Probable V-type proton ATPase subunit G (vha-10) in Caenorhabditis elegans

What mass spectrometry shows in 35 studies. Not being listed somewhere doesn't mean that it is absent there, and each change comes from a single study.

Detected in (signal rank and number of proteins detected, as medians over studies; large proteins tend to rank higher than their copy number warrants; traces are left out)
  adult worm; no. 140 of 2100 (1 study)
  young adult; no. 250 of 4900 (3 studies, 170 to 380)
  L4 larva; no. 270 of 3800 (2 studies, 260 to 270)
  whole body; no. 310 of 4900 (10 studies, middle half 230 to 390)
  larva; no. 260 of 3300 (1 study)
  whole organism; no. 360 of 4100 (6 studies, 170 to 1400)
  dauer larva; no. 320 of 3100 (1 study)
  whole worm; no. 230 of 1400 (1 study)
  intestine; no. 280 of 2100 (1 study)
  gravid adult; no. 460 of 3400 (1 study)
  embryo; no. 400 of 1900 (1 study)
  whole animal; no. 650 of 4700 (4 studies, 500 to 1400)
  gonad; no. 1300 of 2500 (1 study)

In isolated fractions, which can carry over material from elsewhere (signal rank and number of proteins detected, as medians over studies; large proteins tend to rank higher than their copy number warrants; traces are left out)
  whole-animal lysate, insoluble fraction; no. 140 of 2700 (1 study)
  larva, soluble fraction; no. 79 of 790 (1 study)
  whole-animal lysate, soluble fraction; no. 300 of 4000 (1 study)
  L4 larva, mitochondria; no. 390 of 5900 (1 study)
  whole animal, polysomes; no. 520 of 2900 (1 study)

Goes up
  day 6 vs day 0, wild type, in insoluble protein aggregates from Caenorhabditis elegans: 1.5-fold (n=3)

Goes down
  ufd-3 mutant vs wild type, in whole Caenorhabditis elegans worms: 1.7-fold (n=3)
  added Sip1 vs no added chaperone, in insoluble fraction of lysate from non-synchronized hsp-17 deletion Caenorhabditis elegans heated at 37 °C: 2.7-fold (n=4)

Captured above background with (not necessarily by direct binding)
  SUTU-7::TurboID pull-down in maco-1 mutant vs SEC-61.B TurboID control, in streptavidin pull-downs of biotinylated proteins from whole L4/young adult Caenorhabditis elegans MP3 strain: quantified only in SUTU-7 in maco-1 mutant (n=3)
  ENDU-2::EGFP pull-down vs control pull-down, in anti-GFP immunoprecipitates from Caenorhabditis elegans animals: quantified only in ENDU-2 IP (n=2)

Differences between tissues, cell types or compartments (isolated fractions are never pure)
  gonad vs intestine, single-worm tissue, in Caenorhabditis elegans: 17-fold lower (n=6)
  gonad vs intestine, tissue pooled from five worms, in Caenorhabditis elegans: 35-fold lower (n=4)
  gonad vs intestine, in Caenorhabditis elegans: 36-fold lower (n=3)